eco Ecotin in Pseudomonas putida [Q88IC7]

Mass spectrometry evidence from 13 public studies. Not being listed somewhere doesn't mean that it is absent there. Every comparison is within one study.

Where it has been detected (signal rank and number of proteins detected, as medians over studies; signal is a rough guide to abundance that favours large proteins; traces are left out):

- cultured cells [no. 730 of 2100 (12 studies, middle half 600 to 830)]

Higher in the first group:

- isoprenol vs no isoprenol, in Pseudomonas putida KT2440 strain HGL0640 cultured in M9 glucose medium: 3.4× (n=3)
- 1 g/L isoprenol vs no isoprenol, in Pseudomonas putida KT2440 carrying an empty vector: 2.5× (n=4)

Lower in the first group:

- gacA deletion vs parent strain, in engineered Pseudomonas putida KT2440 strain 2162 cells: 2.8× (n=4)
- acetate vs glucose as carbon source, in Pseudomonas putida KT2440 wild-type strain cultures: 2.5× (n=3)
- glucose with acetate vs glucose alone, in Pseudomonas putida KT2440 wild-type strain cultures: 2.3× (n=3)
- 48 h vs 8 h in deepwell plates, in Pseudomonas putida KT2440 engineered strain 2595: 4.4× (n=3)
- 0.5 uM PQQ vs DMSO, start-phase culture, in Pseudomonas putida KT2440 cells: 1.7× (n=4)
- 50 uM PQQ vs DMSO, start-phase culture, in Pseudomonas putida KT2440 cells: 2.5× (n=4)
- acetate-evolved clone vs parental strain, both grown in 100 mM acetate, in genome-reduced Pseudomonas putida KT2440 SEM1.4 cells grown on acetate minimal medium: quantified only in Parental (n=4)
- gacA E197K and fabB L77P double mutant vs parental strain, both grown in 100 mM acetate, in genome-reduced Pseudomonas putida KT2440 SEM1.4 cells grown on acetate minimal medium: quantified only in Parental (n=4)